Title: PE 22:6_18:1

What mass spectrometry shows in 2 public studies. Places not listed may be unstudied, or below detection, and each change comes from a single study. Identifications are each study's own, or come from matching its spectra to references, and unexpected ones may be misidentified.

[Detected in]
* lung (Mus musculus); 1 study
* lung (Mus musculus with Mycobacterium tuberculosis); 1 study
* CD8+ T cells (Mus musculus); 1 study

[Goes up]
* phosphoethanolamine (1 day) vs control medium — activated OT-I CD8+ T cells from mice expanded in culture — 1.5× (n=5)
* phosphoethanolamine (3 days) vs control medium — activated OT-I CD8+ T cells from mice expanded in culture — 1.5× (n=5)
* 12 weeks after Mycobacterium tuberculosis infection vs uninfected — lung of adult female BALB/c mice — 1.8× (n=5)